## Staphylococcus aureus SAUSA300_0702, Urea amidolyase-related protein [A0A0H2XHY6]

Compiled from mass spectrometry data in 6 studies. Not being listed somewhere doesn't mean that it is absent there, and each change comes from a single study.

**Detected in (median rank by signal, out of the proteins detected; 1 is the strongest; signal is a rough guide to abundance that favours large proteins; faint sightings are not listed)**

- cultured cells | #850 of 1500 (5 studies, 740 to 1000)

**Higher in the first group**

- growth on bovine serum vs growth on BHI, in Staphylococcus aureus JE2 (MRSA) cultures grown on agar: 2.6× (n=5)
- growth in milk vs growth on BHI, in Staphylococcus aureus JE2 (MRSA) cultures grown on agar: 1.9× (n=5)

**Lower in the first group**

- 16 h vs 3 h of growth, in cells of Staphylococcus aureus USA300 LAC grown in TSB: 1.6× (n=4)